Protein content of ejaculated sperm from a tropically adapted hair ram (Ovis aries) [1-192 of 578]

Semen was collected with an artificial vagina from hair rams of a tropically adapted breed. The sperm were separated from seminal plasma by centrifugation and washed in buffer before shotgun proteomics. Ejaculates from one ram were pooled across collection days. The rams were part of a study comparing animals whose sperm survive freezing well or poorly, but this sample's group is not identified.

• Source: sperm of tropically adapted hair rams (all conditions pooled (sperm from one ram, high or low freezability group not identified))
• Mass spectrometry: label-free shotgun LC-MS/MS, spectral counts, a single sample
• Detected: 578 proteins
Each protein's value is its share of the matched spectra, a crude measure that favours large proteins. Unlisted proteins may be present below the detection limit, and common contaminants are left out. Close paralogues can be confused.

1. Uncharacterized protein (LOC101118307); 2.4%
2. Tubulin beta 4B class IVb (TUBB4B); 2.3%
3. Outer dense fiber of sperm tails 2 (ODF2); 1.8%
4. CUB domain-containing protein (JEQ12_011725); 1.6%
5. phosphopyruvate hydratase (JEQ12_003735); 1.5%
6. Phosphoglycerate kinase (JEQ12_010433); 1.3%
7. Acrosin-binding protein (JEQ12_015028); 1.3%
8. L-lactate dehydrogenase (JEQ12_010969); 1.2%
9. Binder of sperm 1 (rsvp14); 1.2%
10. Acrosin (JEQ12_015287); 1.2%
11. Uncharacterized protein (IQCN); 1.1%
12. Angiotensin-converting enzyme (JEQ12_002624); 1.1%
13. Zona pellucida binding protein (ZPBP); 0.95%
14. Uncharacterized protein (LOC101113728); 0.95%
15. Dynein axonemal heavy chain 17 (DNAH17); 0.94%
16. Uncharacterized protein (JEQ12_019975); 0.92%
17. Inactive ribonuclease-like protein 9 (JEQ12_017984); 0.89%
18. Interleukin 4 induced 1 (IL4I1); 0.88%
19. Glucose-6-phosphate isomerase (A0A6P3ECA4); 0.88%
20. Phosphoglycerate mutase (JEQ12_008136); 0.88%
21. Dynein axonemal heavy chain 8 (DNAH8); 0.84%
22. Leucine zipper protein 2 (LUZP2); 0.79%
23. Uncharacterized protein (LOC101120000); 0.77%
24. EGF like repeats and discoidin domains 3 (EDIL3); 0.76%
25. Glyceraldehyde-3-phosphate dehydrogenase (JEQ12_005215); 0.74%
26. cAMP-dependent protein kinase type II-alpha regulatory subunit (JEQ12_008488); 0.73%
27. Signal recognition particle receptor subunit beta (JEQ12_001804); 0.71%
28. Maestro heat like repeat family member 2B (MROH2B); 0.66%
29. Mannosidase alpha class 2C member 1 (MAN2C1); 0.66%
30. Fructose-1,6-bisphosphatase 1 (JEQ12_008860); 0.65%
31. Peroxiredoxin 5 (PRDX5); 0.64%
32. Hexokinase 1 (HK1); 0.59%
33. Beta-mannosidase (JEQ12_017242); 0.58%
34. Lipocalin/cytosolic fatty-acid binding domain-containing protein (JEQ12_013376); 0.58%
35. Carboxypeptidase Q (CPQ); 0.58%
36. 5'-nucleotidase, cytosolic IB (NT5C1B); 0.58%
37. Heat shock protein family A (Hsp70) member 1 like (HSPA1L); 0.57%
38. Binder of sperm 5 (BSP5); 0.57%
39. Putative WW-binding domain-containing protein (JEQ12_000823); 0.56%
40. Sorbitol dehydrogenase (SORD); 0.56%
41. Calicin (JEQ12_009030); 0.54%
42. Sperm equatorial segment protein 1 (SPESP1); 0.54%
43. Transitional endoplasmic reticulum ATPase (JEQ12_009071); 0.54%
44. Uncharacterized protein (JEQ12_019315); 0.53%
45. Protein phosphatase 1 catalytic subunit gamma (PPP1CC); 0.53%
46. Fructose-bisphosphate aldolase (JEQ12_012484); 0.52%
47. Zonadhesin (ZAN); 0.52%
48. Heat shock protein 90 alpha family class A member 1 (HSP90AA1); 0.51%
49. Sperm acrosome associated 9 (SPACA9); 0.5%
50. Calmodulin (CALM2); 0.49%
51. Zona pellucida binding protein 2 (ZPBP2); 0.47%
52. ATP synthase subunit beta (JEQ12_014590); 0.47%
53. Pyruvate kinase M1/2 (PKM); 0.46%
54. Uncharacterized protein (MOGAT1); 0.45%
55. Spermatogenesis and centriole associated 1 (SPATC1); 0.45%
56. ATP synthase subunit alpha (JEQ12_012011); 0.43%
57. Lactotransferrin (LF); 0.42%
58. Calcium binding tyrosine phosphorylation regulated (CABYR); 0.42%
59. Carboxylic ester hydrolase (JEQ12_004996); 0.42%
60. IZUMO family member 4 (IZUMO4); 0.42%
61. ATP-dependent 6-phosphofructokinase (JEQ12_004318); 0.41%
62. Lactate dehydrogenase C (LDHC); 0.4%
63. Triokinase and FMN cyclase (TKFC); 0.38%
64. T-complex protein 1 subunit gamma (JEQ12_000984); 0.38%
65. Mitochondria-eating protein (JEQ12_017406); 0.38%
66. Acyl-CoA synthetase bubblegum family member 2 (ACSBG2); 0.37%
67. Chaperonin containing TCP1 subunit 5 (CCT5); 0.37%
68. NADH-cytochrome b5 reductase (JEQ12_004036); 0.37%
69. T-complex 1 (TCP1); 0.36%
70. Malate dehydrogenase (JEQ12_012624); 0.36%
71. Actin-like protein 7A (JEQ12_008756); 0.35%
72. cAMP-dependent protein kinase catalytic subunit alpha (PRKACA); 0.35%
73. Deoxyribonuclease (JEQ12_008360); 0.34%
74. 14-3-3 domain-containing protein (JEQ12_019476); 0.34%
75. Coiled-coil domain-containing protein 14 (JEQ12_001430); 0.34%
76. NPC intracellular cholesterol transporter 2 (JEQ12_018467); 0.34%
77. Tubulin polymerization promoting protein family member 2 (TPPP2); 0.33%
78. Uncharacterized protein (GLB1); 0.33%
79. Actin related protein T2 (ACTRT2); 0.32%
80. T-complex protein 1 subunit delta (JEQ12_013827); 0.32%
81. Glycerol kinase 2 (GK2); 0.32%
82. Uncharacterized protein (LOC101117846); 0.32%
83. Cathepsin F (JEQ12_011287); 0.32%
84. F-actin-capping protein subunit alpha (JEQ12_014893); 0.31%
85. Adenylate kinase 1 (AK1); 0.3%
86. Ciliary microtubule inner protein 2A (CIMIP2A); 0.29%
87. Uncharacterized protein (A0AC11DZQ5); 0.29%
88. T-complex protein 1 subunit beta (JEQ12_014498); 0.29%
89. Uncharacterized protein (LOC105613829); 0.28%
90. Ciliary microtubule associated protein 1A (CIMAP1A); 0.28%
91. Uncharacterized protein (JEQ12_011130); 0.28%
92. Capping actin protein of muscle Z-line subunit beta (CAPZB); 0.28%
93. GLIPR1 like 1 (GLIPR1L1); 0.28%
94. Actin, cytoplasmic 1 (ACTB); 0.27%
95. Hyaluronan and proteoglycan link protein 3 (JEQ12_007709); 0.27%
96. Stabilizer of axonemal microtubules 1 (JEQ12_009204); 0.27%
97. Maestro heat-like repeat-containing protein family member 1 (JEQ12_019127); 0.26%
98. Golgi associated RAB2 interactor family member 3 (GARIN3); 0.26%
99. Transmembrane protein 101 (TMEM101); 0.25%
100. Sperm acrosome associated 3 (SPACA3); 0.25%
101. Fibronectin type III domain containing 8 (FNDC8); 0.24%
102. Phosphoglycolate phosphatase (PGP); 0.24%
103. Dynein light chain (JEQ12_003409); 0.24%
104. Acrosomal vesicle protein 1 (ACRV1); 0.24%
105. Cylicin 1 (CYLC1); 0.24%
106. Calsequestrin (JEQ12_001064); 0.23%
107. Ras-related protein Rab-14 (JEQ12_008671); 0.23%
108. Carboxypeptidase (JEQ12_015577); 0.23%
109. Aconitase 2 (ACO2); 0.23%
110. Chaperonin containing TCP1 subunit 7 (CCT7); 0.23%
111. Cullin associated and neddylation dissociated 1 (CAND1); 0.23%
112. Uncharacterized protein (JEQ12_004284); 0.22%
113. Prolylcarboxypeptidase (PRCP); 0.22%
114. ADP-ribosyltransferase 3 (inactive) (ART3); 0.22%
115. Citrate synthase (CS); 0.22%
116. Pyruvate dehydrogenase E1 subunit beta (PDHB); 0.22%
117. Arylsulfatase A (JEQ12_015285); 0.22%
118. Izumo sperm-oocyte fusion 1 (IZUMO1); 0.22%
119. Actin related protein T3 (ACTRT3); 0.22%
120. Testis expressed 101 (TEX101); 0.22%
121. Glutamine synthetase (JEQ12_003927); 0.22%
122. Aldo-keto reductase family 1 member B1 (JEQ12_015732); 0.22%
123. Uncharacterized protein (LOC101111693); 0.22%
124. Dynein axonemal heavy chain 7 (DNAH7); 0.21%
125. Sperm-associated antigen 6 (JEQ12_004159); 0.21%
126. Phosphatidylethanolamine binding protein 4 (PEBP4); 0.21%
127. Inactive C-alpha-formylglycine-generating enzyme 2 (JEQ12_012566); 0.21%
128. 72 kDa type IV collagenase (JEQ12_004981); 0.21%
129. Uncharacterized protein (LOC121818625); 0.21%
130. Extracellular matrix protein 1 (JEQ12_000810); 0.21%
131. Cullin-3 (JEQ12_009904); 0.21%
132. Epididymal sperm binding protein 1 (ELSPBP1); 0.21%
133. ADAM metallopeptidase domain 32 (ADAM32); 0.21%
134. Ig-like domain-containing protein (JEQ12_007521); 0.21%
135. Sperm acrosome associated 1 (SPACA1); 0.21%
136. Lipase E, hormone sensitive type (LIPE); 0.21%
137. Uncharacterized protein (JEQ12_001018); 0.2%
138. Chaperonin containing TCP1 subunit 8 (CCT8); 0.2%
139. Metalloproteinase inhibitor 2 (JEQ12_002505); 0.2%
140. Uncharacterized protein (LOC101115734); 0.2%
141. Uncharacterized protein (A0AC11DSX8); 0.2%
142. Glutathione S-transferase mu 3 (GSTM3); 0.19%
143. Actin like 9 (ACTL9); 0.19%
144. Acyl-CoA-binding protein (JEQ12_009677); 0.19%
145. Dynein axonemal light intermediate chain 1 (DNALI1); 0.19%
146. C-reactive protein (CRP); 0.19%
147. Thioredoxin reductase 1, cytoplasmic (JEQ12_014746); 0.19%
148. Betaine--homocysteine S-methyltransferase 1 (JEQ12_017779); 0.19%
149. Uncharacterized protein (A0AC11EW10); 0.19%
150. Lactate dehydrogenase A like 6B (LDHAL6B); 0.18%
151. Acrosin (ACR); 0.18%
152. Cilia and flagella associated protein 52 (CFAP52); 0.18%
153. Serine protease 55 (PRSS55); 0.18%
154. Ig-like domain-containing protein (JEQ12_008125); 0.17%
155. HIT domain-containing protein (JEQ12_009048); 0.17%
156. ATPase H+ transporting V1 subunit A (ATP6V1A); 0.17%
157. EF-hand domain-containing family member C2 (JEQ12_019892); 0.17%
158. A-kinase anchor 110kDa C-terminal domain-containing protein (JEQ12_015055); 0.17%
159. BPI fold-containing family A member 1 (JEQ12_004560); 0.16%
160. Inositol-3-phosphate synthase 1 (ISYNA1); 0.16%
161. Phospholipase C zeta 1 (PLCZ1); 0.16%
162. EF-hand calcium binding domain 6 (EFCAB6); 0.16%
163. 5-oxoprolinase, ATP-hydrolysing (OPLAH); 0.16%
164. Proteasome 20S subunit beta 3 (PSMB3); 0.16%
165. Outer dynein arm docking complex subunit 2 (ODAD2); 0.16%
166. Dynein axonemal intermediate chain 2 (JEQ12_002403); 0.16%
167. Carnitine palmitoyltransferase 1B (CPT1B); 0.16%
168. Uncharacterized protein (LOC101117350); 0.15%
169. Asparaginase and isoaspartyl peptidase 1 (ASRGL1); 0.15%
170. Fibrous sheath interacting protein 2 (FSIP2); 0.15%
171. Alpha-2-glycoprotein 1, zinc-binding (AZGP1); 0.15%
172. Acyl-CoA synthetase short chain family member 1 (ACSS1); 0.15%
173. Melanotransferrin (JEQ12_001462); 0.15%
174. Glutathione peroxidase (JEQ12_010623); 0.15%
175. Bactericidal permeability-increasing protein (JEQ12_004631); 0.15%
176. Symplekin (JEQ12_005450); 0.15%
177. Disintegrin and metalloproteinase domain-containing protein 2 (JEQ12_013260); 0.15%
178. Galactokinase (JEQ12_002450); 0.14%
179. EF-hand domain-containing protein 1 (JEQ12_010439); 0.14%
180. Annexin (JEQ12_013049); 0.14%
181. Mannose phosphate isomerase (MPI); 0.14%
182. Kelch-like protein 10 (JEQ12_002753); 0.14%
183. WAP four-disulfide core domain 2 (WFDC2); 0.14%
184. Clathrin heavy chain (CLTC); 0.14%
185. Probable threonine protease PRSS50 (JEQ12_008523); 0.14%
186. Phosphoglycerate kinase 2 (PGK2); 0.14%
187. Pyruvate dehydrogenase E1 component subunit alpha (JEQ12_017274); 0.14%
188. Trifunctional enzyme subunit alpha, mitochondrial (HADHA); 0.14%
189. ATP synthase peripheral stalk subunit OSCP, mitochondrial (JEQ12_001161); 0.13%
190. Serine/threonine-protein phosphatase with EF-hands (PPEF1); 0.13%
191. Proteasome subunit alpha type-1 (JEQ12_006056); 0.13%
192. Galactosidase beta 1 like (GLB1L); 0.13%

Tail and flagellar structures rank high, including tubulin beta 4B, outer dense fiber 2 and axonemal dynein heavy chains, alongside many glycolytic enzymes (enolase, phosphoglycerate kinase, lactate dehydrogenase, GAPDH, aldolase, hexokinase 1) that fuel sperm motility. Acrosomal and egg-binding proteins such as acrosin, acrosin-binding protein, zona pellucida binding protein, SPESP1 and zonadhesin are also prominent. Binder of sperm proteins come from seminal plasma and coat ejaculated sperm, so washing does not fully remove them. Values are each protein's share of the sample's spectral counts, not absolute amounts.